## TEX30 – Testis-expressed protein 30, Homo sapiens [Q5JUR7]

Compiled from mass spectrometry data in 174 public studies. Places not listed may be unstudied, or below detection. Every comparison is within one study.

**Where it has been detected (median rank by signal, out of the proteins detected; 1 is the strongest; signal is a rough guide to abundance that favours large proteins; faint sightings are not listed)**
* SEM cells — rank 2400 of 8100 (1 study)
* testis — rank 2300 of 5700 (1 study)
* A673 cells — rank 2600 of 6300 (1 study)
* LNCaP AI cells — rank 2700 of 6700 (1 study)
* MDA-MB-231-LM2 cells — rank 2400 of 5600 (1 study)
* vertebra bone marrow — rank 2400 of 5400 (1 study)
* sperm — rank 2200 of 4500 (4 studies, 1100 to 2700)
* A375R cells — rank 2600 of 5600 (1 study)
* endothelial colony forming cells — rank 3300 of 8300 (1 study)
* MOLM-13 cells — rank 3000 of 6600 (2 studies, 1100 to 4900)
* MV4-11 cells — rank 3100 of 7400 (3 studies, 3100 to 5700)
* Merkel cell carcinoma xenograft tumor (Homo sapiens with Mus musculus) — rank 3900 of 11000 (1 study)
* 1321N1 cells — rank 3900 of 11000 (1 study)
* IMR-90 cells — rank 3300 of 7500 (1 study)
* LPS141 cells — rank 3100 of 6600 (1 study)
* UM-UC-3 cells — rank 2800 of 5200 (1 study)
* pelvis bone marrow — rank 2900 of 5500 (1 study)
* HL-60 cells — rank 2900 of 5400 (3 studies, 1600 to 3600)
* KG-1 cells — rank 3100 of 6000 (1 study)
* KG-1a cells — rank 3100 of 6000 (1 study)
* LOUCY cells — rank 2400 of 3600 (1 study)
* MDA-MB-468 cells — rank 3100 of 6200 (4 studies, 2500 to 4900)
* cancer cell lines — rank 3300 of 6600 (1 study)
* cultured cancer cells — rank 3700 of 8300 (1 study)
* U1 cells (Homo sapiens with Human immunodeficiency virus 1) — rank 3300 of 6400 (1 study)
* SK-BR-3 cells — rank 3100 of 5600 (1 study)
* Jurkat cells — rank 3600 of 7500 (9 studies, middle half 3400 to 3600)
* lymphoma cell lines — rank 4000 of 9100 (1 study)
* NB4 cells — rank 3300 of 6000 (1 study)
* A549 cells (Homo sapiens with Simian adenovirus Y25 with Severe acute respiratory syndrome coronavirus 2) — rank 3400 of 6400 (1 study)
* A375 cells — rank 3800 of 8000 (3 studies, 3400 to 5500)
* ovarian clear cell carcinoma cells — rank 3400 of 6100 (1 study)
* KBM-7 cells — rank 3800 of 7500 (1 study)
* MCF10A cells — rank 3500 of 6400 (2 studies, 3300 to 3700)
* MM6 cells — rank 3400 of 5900 (1 study)
* SW480 cells — rank 4000 of 8200 (4 studies, 3800 to 5400)
* U937 cells — rank 3500 of 6400 (1 study)
* MDA-MB-231 cells — rank 3300 of 5600 (7 studies, 1400 to 5000)
* HaCaT cells (Homo sapiens with Human alphaherpesvirus 1) — rank 3400 of 5800 (1 study)
* HFFF-TERT fibroblasts (Homo sapiens with Human betaherpesvirus 5) — rank 3900 of 7800 (1 study)
* 143B cells — rank 3000 of 4500 (1 study)
* SK-MEL-28 cells — rank 4700 of 11000 (1 study)
* OV81.2 cells — rank 3800 of 7200 (1 study)
* TEX cells — rank 3800 of 6800 (1 study)
* melanoma cells — rank 4000 of 7400 (1 study)
* MelJuSo cells — rank 3800 of 6700 (1 study)
* HEK293 cells — rank 4000 of 7300 (7 studies, 1900 to 6200)
* BLM cells — rank 4200 of 7700 (1 study)
* PANC-1 cells — rank 4400 of 8400 (3 studies, 2600 to 5500)
* THP-1 cells — rank 3800 of 6100 (6 studies, 2100 to 4100)
* fibroblasts — rank 4200 of 7600 (1 study)
* T47D cells — rank 3800 of 6200 (2 studies, 3000 to 4600)
* H460 cells — rank 4000 of 6500 (1 study)
* lentoid bodies — rank 4600 of 8700 (1 study)
* Mono-Mac-6 cells — rank 3800 of 6000 (1 study)
* U2OS cells — rank 4400 of 7700 (2 studies, 3800 to 4900)
* PL-21 cells — rank 3800 of 5700 (1 study)
* PLB-985 cells — rank 3800 of 5900 (1 study)
* Kasumi-1 cells — rank 3900 of 5900 (1 study)
* prostate cancer cells — rank 4900 of 9600 (1 study)
* renal proximal tubular epithelial cells (Homo sapiens with BK polyomavirus) — rank 4300 of 7500 (1 study)
* HT-29 cells — rank 4600 of 8300 (4 studies, 3300 to 4900)
* cultured breast cell line — rank 4200 of 6900 (1 study)
* HCT116 cells — rank 4600 of 8300 (7 studies, 2400 to 5600)
* 22Rv1 cells — rank 4200 of 6700 (3 studies, 3300 to 4400)
* HCT-15 cells — rank 3700 of 5400 (1 study)
* 293T cells (Homo sapiens with Severe acute respiratory syndrome coronavirus 2) — rank 4500 of 7600 (1 study)
* SK-N-BE(2) cells — rank 4500 of 7600 (1 study)
* K562 cells — rank 4300 of 7000 (10 studies, middle half 3600 to 4500)
* medulloblastoma — rank 4700 of 8200 (1 study)
* NCI-H2030 cells — rank 4600 of 7900 (1 study)
* 293T cells — rank 4500 of 7600 (1 study)
* medulloblastoma tumor — rank 4700 of 8300 (1 study)
* HEK293T cells — rank 4500 of 7600 (6 studies, 2600 to 5900)
* A431 cells — rank 4600 of 7900 (1 study)
* HaCaT cells — rank 4800 of 8400 (3 studies, 3200 to 6400)
* H1299 cells — rank 4500 of 7500 (2 studies, 4400 to 4600)
* SW620 cells — rank 4300 of 6800 (3 studies, 3900 to 4500)
* NALM-6 cells — rank 4800 of 8100 (1 study)
* BT-549 cells — rank 4500 of 7200 (2 studies, 4200 to 4800)
* MCF-7 cells — rank 4800 of 8200 (2 studies, 3900 to 5700)
* SK-MEL-2 cells — rank 4700 of 8000 (1 study)
* brain endothelial cells — rank 4900 of 8500 (1 study)
* Huh7 cells — rank 4600 of 7600 (5 studies, 2900 to 5800)
* OCI-Ly1 cells — rank 4700 of 7900 (1 study)
* GP2d cells — rank 4400 of 6700 (1 study)
* Huh7 cells (Homo sapiens with Severe acute respiratory syndrome coronavirus 2) — rank 4700 of 7600 (1 study)
* Caco-2 cells (Homo sapiens with Severe acute respiratory syndrome coronavirus 2) — rank 4600 of 7400 (1 study)
* LM2 cells — rank 4500 of 7100 (1 study)
* OVCAR-8 cells — rank 4300 of 6300 (2 studies, 4000 to 4600)
* renal proximal tubular epithelial cells — rank 4700 of 7500 (1 study)
* Caco-2 cells — rank 4700 of 7400 (1 study)
* Ishikawa cells — rank 4500 of 6800 (1 study)
* HAP1 cells — rank 5100 of 8600 (3 studies, 4700 to 5400)
* SK-MEL-147 cells — rank 4900 of 8000 (1 study)
* cervical squamous cell carcinoma cells — rank 4400 of 6300 (1 study)
* osteosarcoma cells — rank 4600 of 7100 (1 study)
* AML cells — rank 4500 of 6600 (1 study)
* NCI-H660 cells — rank 5400 of 9500 (1 study)
* BE(2)-C cells — rank 4800 of 7400 (1 study)
* induced pluripotent stem cells — rank 4900 of 7900 (4 studies, 4300 to 6200)
* SU.86.86 cells — rank 5000 of 7900 (1 study)
* GAMG cells — rank 4800 of 7400 (1 study)
* MEG-01 cells — rank 4900 of 7400 (1 study)
* MIA PaCa-2 cells — rank 4800 of 7000 (1 study)
* MCF7 and T47D cells — rank 5000 of 7400 (1 study)
* A2780 cells — rank 5000 of 7600 (2 studies)
* OVCAR-3 cells — rank 5000 of 7300 (1 study)
* NCI-H1975 cells — rank 5200 of 7900 (1 study)
* SH-SY5Y cells — rank 5700 of 8900 (4 studies, 4700 to 6600)
* aortic endothelial cells — rank 5600 of 8600 (1 study)
* LNCaP cells — rank 5700 of 8800 (1 study)
* PSN1 cells — rank 5800 of 8900 (1 study)
* kidney endothelial cells — rank 5700 of 8500 (1 study)
* A549 cells — rank 5500 of 8000 (3 studies, 3300 to 6300)
* LS180 cells — rank 6400 of 11000 (1 study)
* blood outgrowth endothelial cells — rank 5700 of 8300 (1 study)
* MM.1S cells — rank 5700 of 8300 (1 study)
* OPM-2 cells — rank 5600 of 8100 (1 study)
* lung endothelial cells — rank 5800 of 8500 (1 study)

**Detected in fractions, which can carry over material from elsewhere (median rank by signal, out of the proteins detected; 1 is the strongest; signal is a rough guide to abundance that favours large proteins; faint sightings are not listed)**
* IMR-90 cells, insoluble fraction — rank 1200 of 7300 (1 study)

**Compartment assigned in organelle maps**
* cytosol — NCI-H2009 cells
* nucleus — Flp-In 293 cells
* nucleus/chromatin — U2OS cells

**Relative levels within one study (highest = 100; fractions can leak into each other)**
* HCC1187 cells 100, BT-549 cells 92, HCC1937 cells 74, HCC1569 cells 74, down to HCC1954 cells 52
* HCC38 cells 100, CAL-51 cells 93, T47D cells 75, MDA-MB-157 cells 75, down to HCC1419 cells 43
* BT-549 cells 100, MDA-MB-468 cells 90, HCC1599 cells 76, HCC1937 cells 61, down to SUM185PE cells 38
* HT-29 cells 100, induced pluripotent stem cells 63, RKO cells 5
* KG-1 cells 100, KG-1a cells 99, MM6 cells 84, NB4 cells 84, down to OCI-AML3 cells 23
* TALL-104 cells 100, CCRF-HSB-2 cells 97, Jurkat cells 94, A3 cells 92, down to ALL-PO cells 17
* Jurkat cells 100, SK-N-AS cells 31, CAL-33 cells 17, HEK293T cells 16
* PLC/PRF/5 cells 100, HuH-1 cells 94, HuH-6 cells 60, HLF cells 52, down to SNU-387 cells 8
* LPS141 cells 100, Jurkat cells 58, BLM cells 44, NCI-H2030 cells 35, down to MCF7 cells 19
* PANC-1 cells 100, HPAC cells 26, SW1990 cells 14, MIA PaCa-2 cells 3
* PLC/PRF/5 cells 100, HuH-1 cells 94, Huh-6 cells 60, HLF cells 52, down to SNU-387 cells 8
* fractions of neural stem cells: nucleus 100, whole 38, cytosol 33
* NOMO-1 cells 100, K562 cells 81, MOLM-16 cells 34

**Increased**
* primary B cells isolated from human peripheral blood and cultured; EBV infection (2 days) vs uninfected: 1.7-fold (n=3)
* primary B cells isolated from human peripheral blood and cultured; EBV infection (4 days) vs uninfected: 4-fold (n=3)
* primary B cells isolated from human peripheral blood and cultured; EBV infection (7 days) vs uninfected: 4-fold (n=3)
* primary B cells isolated from human peripheral blood and cultured; EBV infection (14 days) vs uninfected: 3.3-fold (n=3)
* patient-derived GNS166 glioma stem cells cultured as adherent neural stem cell cultures; 5 µM FRB44 vs untreated: 1.7-fold (n=4)
* patient-derived GNS166 glioma stem cells cultured as adherent neural stem cell cultures; 5 µM FRB56 vs untreated: 1.7-fold (n=4)
* human HL-60 acute myeloid leukemia cells; venetoclax-azacitidine resistant subline vs parental: 1.6-fold (n=4)
* human hTERT-RPE-1 cells synchronised with palbociclib; 10 h (G2) vs 0 h after release from palbociclib arrest: 1.6-fold (n=2)
* human hTERT-RPE-1 cells synchronised with palbociclib; 15 h (M/early G1) vs 0 h after release from palbociclib arrest: 1.6-fold (n=2)
* human induced pluripotent stem cells 201B7 vs human dermal fibroblasts HDF1388 in culture; iPSC 201B7 vs parental dermal fibroblasts: quantified only in iPSC (n=3)
* human K029A melanoma cells; pitavastatin plus GGPP vs pitavastatin alone, in BRAF-inhibitor resistant cells: 1.3-fold (n=3)
* early-stage non-small cell lung cancer tumours; large cell neuroendocrine carcinoma vs adenocarcinoma: 2.3-fold (n=10)

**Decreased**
* human 1BR3-hTERT immortalized fibroblasts; 6 Gy irradiation (48 h) vs untreated, in PBRM1 knockout cells: 2.3-fold (n=2)
* migrasomes purified from human 786-O renal carcinoma cells; ITM2B knockdown vs control: 1.9-fold (n=3)
* human A375 melanoma cells; riboflavin-deficient vs 1 µM riboflavin medium, 144 h: 2.1-fold (n=5)
* BRAF-inhibitor-resistant human A375R melanoma cells selected with PLX4032; CR-1-31-B (10 nM, 36 h) vs DMSO: quantified only in A375R DMSO (n=4)
* human A431 epidermoid carcinoma cells; gefitinib (48 h) vs untreated, both with control siRNA: 1.5-fold (n=3)
* human A431 epidermoid carcinoma cells; gefitinib (48 h) vs untreated, both with BCL6 siRNA: 1.3-fold (n=3)
* human GSC456 glioblastoma stem cells; YRDC knockdown vs control knockdown, both in high threonine medium: 1.3-fold (n=4)
* human HCT-116 colon cancer cells; CB039 (24 h) vs DMSO: 3.2-fold (n=4)
* human HCT-116 colon cancer cells; CB093 (24 h) vs DMSO: 2-fold (n=4)
* human HCT116 cells with auxin-inducible degron-tagged UPF1; auxin-induced UPF1 depletion (24 h) vs DMSO: 1.7-fold (n=4)
* human HCT116 cells; indisulam (24 h) vs DMSO: 2.3-fold (n=6)
* human HEK293 cells; BI03058451 (1 µM, 24 h) vs DMSO: 2.2-fold (n=3)
* human HEK293 cells; cycloheximide (100 µg/ml, 24 h) vs DMSO: 1.3-fold (n=3)
* human HEK293 cells; CC-885 (1 µM, 24 h) vs DMSO: 2-fold (n=3)
* FBXO31-knockout human HEK293T cells carrying Shield-1-inducible DD-FLAG-FBXO31; FBXO31 D334N vs wild-type FBXO31, both induced with Shield-1 for 12 h: 1.4-fold (n=3)
* human HT-1080 fibrosarcoma cells; RSL3 vs vehicle (DMSO): 1.4-fold (n=3)
* NP-40-insoluble fraction of human IMR90 lung fibroblasts; replicative senescent vs proliferative: 3.2-fold (n=4)
* total lysate of human IMR90 lung fibroblasts; replicative senescent vs proliferative: 1.8-fold (n=4)
* proliferative early-passage human IMR90 lung fibroblasts; serum starvation (0.01% FBS, 1 day) vs complete medium: 2.7-fold (n=3)
* proliferative early-passage human IMR90 lung fibroblasts; hydrogen peroxide (2 h, lysed 24 h later) vs untreated: 1.6-fold (n=3)
* human IMR90 lung fibroblasts; replicative senescence vs proliferative cells: 2-fold (n=4)
* human iPSC-derived cells carrying doxycycline-inducible NGN2, cultured feeder-free; day 7 of neuronal induction vs undifferentiated iPSCs: 4.2-fold (n=3)
* human iPSC-derived cells carrying doxycycline-inducible NGN2, cultured feeder-free; day 14 of neuronal induction vs undifferentiated iPSCs: 2.6-fold (n=3)
* human iPSC-derived cardiomyocytes; day 60 vs day 5 of maturation, cTnC D65A mutant: quantified only in D65A day 5 (n=3)
* human induced pluripotent stem cells differentiated into keratinocytes in culture; day 17 of differentiation vs day 0: 1.8-fold (n=5)
* immortalized human KM155C25 skeletal muscle satellite cells; differentiation day 1 (24 h) vs proliferating myoblasts (day -1): 1.9-fold (n=3)
* immortalized human KM155C25 skeletal muscle satellite cells; differentiation day 2 (48 h) vs proliferating myoblasts (day -1): 2-fold (n=3)
* immortalized human KM155C25 skeletal muscle satellite cells; differentiation day 3 (72 h) vs proliferating myoblasts (day -1): 2.1-fold (n=3)
* immortalized human KM155C25 skeletal muscle satellite cells; differentiation day 4 (96 h) vs proliferating myoblasts (day -1): 2.1-fold (n=3)
* human LNCaP prostate cancer cells vs human RWPE-1 benign prostate epithelial cells; LNCaP prostate cancer cells vs benign RWPE-1 cells, both in MEM: 1.7-fold (n=3)
* human LNCaP cells; compound T (48 h) vs DMSO: 1.9-fold (n=3)
* human MDA-MB-231 breast cancer cells; palbociclib (7 days) vs DMSO, in serum-containing medium: 2.3-fold (n=2)
* human MDA-MB-231 breast cancer cells; palbociclib (7 days) vs DMSO, serum-free medium for the last 24 h: 1.9-fold (n=3)
* human MDA-MB-231 triple-negative breast cancer cells; radioresistant vs parental (radiosensitive): 3.3-fold (n=3)
* human MM.1S multiple myeloma cells; palbociclib (24 h) vs DMSO: 1.3-fold (n=2)
* human MM.1S multiple myeloma cells; YKL-06-102 (24 h) vs DMSO: 1.4-fold (n=2)
* human MM.1S multiple myeloma cells; E14 (1 µM, 18 h) vs DMSO: 2.1-fold (n=4)
* human NCI-H1944 lung adenocarcinoma cells; IFN-γ (48 h) vs no IFN-γ, both with negative control siRNA: 1.4-fold (n=3)
* human NCI-H1944 lung adenocarcinoma cells; IFN-γ (48 h) vs no IFN-γ, both with PTP4A1 siRNA: 1.7-fold (n=3)
* human PANC-1 pancreatic cancer cells; RMC-7977 (168 h) vs DMSO: 1.7-fold (n=3)
* human PaTu-8902 pancreatic cancer cells; 500 nM brequinar (7 days) vs DMSO: 1.3-fold (n=3)
* human PaTu-8902 pancreatic cancer cells; 5 uM brequinar (7 days) vs DMSO: 1.6-fold (n=3)
* human ReNcell neural stem cells differentiated into neurons; day 3 vs day 0 of neuronal induction, 2D culture: 1.8-fold (n=2)
* human ReNcell neural stem cells differentiated into neurons; day 8 vs day 0 of neuronal induction, 2D culture: 2.1-fold (n=2)
* human ReNcell neural stem cells differentiated into neurons; day 18 vs day 0 of neuronal induction, 2D culture: 2-fold (n=2)
* human SH-SY5Y neuroblastoma cells; differentiation for 10 days vs undifferentiated, wild type: 3.3-fold (n=3)
* human SK-MEL-2 melanoma cells; CDS2 knockout vs control sgRNA: 1.6-fold (n=4)
* human SW1222 colorectal cancer cells; acidic pH 6.4 vs pH 7.4, both in hypoxia: 2.5-fold (n=3)
* human THP-1 cells; Semliki Forest virus infection vs mock: 1.7-fold (n=4)
* PMA-differentiated human THP-1 macrophages vs human THP-1 cells; PMA-differentiated M0 macrophages vs undifferentiated THP-1 monocytes: 2.2-fold (n=3)
* human U251 glioblastoma cells under continuous temozolomide treatment; temozolomide for 6 days vs untreated: 2.3-fold (n=5)
* human U251 glioblastoma cells under continuous temozolomide treatment; temozolomide for 10 days vs untreated: 1.8-fold (n=5)

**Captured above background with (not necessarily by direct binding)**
* anti-FLAG pull-downs from human HEK293T cells; NUDT5-3xFlag pull-down vs untagged control pull-down: 2.3-fold (n=3, technical repeats)
* RNA-binding protein pull-downs from human Jurkat T cells co-incubated with EVs from RBE cells; EV RNA-tagged pull-down vs control, 3 h co-incubation: quantified only in EV RNA 3 h (n=3)
* RNA-binding protein pull-downs from human Jurkat T cells co-incubated with EVs from RBE cells; EV RNA-tagged pull-down vs control, 5 h co-incubation: quantified only in EV RNA 5 h (n=3)

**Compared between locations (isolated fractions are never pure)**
* Homo sapiens; HepG2 cells vs PH5CH hepatocytes: quantified only in PH5CH (n=3)
* Homo sapiens; HT-29 cells vs iPSCs: 1.6-fold higher (n=3)
* human neural stem cells; nucleus vs whole cell input: 2.3-fold higher (n=4)
* human neural stem cells; nucleus vs cytosol: 2.7-fold higher (n=4)